# CTHT_0056450 (Mitochondrial import inner membrane translocase subunit TIM44) in Chaetomium thermophilum [G0SC98]

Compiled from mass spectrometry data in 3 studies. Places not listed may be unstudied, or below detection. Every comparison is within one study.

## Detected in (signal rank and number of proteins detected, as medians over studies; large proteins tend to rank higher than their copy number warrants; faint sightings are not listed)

  mycelium	rank 400 of 3700 (1 study)
  cultured cells	rank 750 of 5000 (1 study)

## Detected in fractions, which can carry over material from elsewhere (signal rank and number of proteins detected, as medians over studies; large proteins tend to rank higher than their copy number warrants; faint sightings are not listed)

  cultured cells, high-molecular-weight SEC fractions	rank 340 of 3000 (1 study)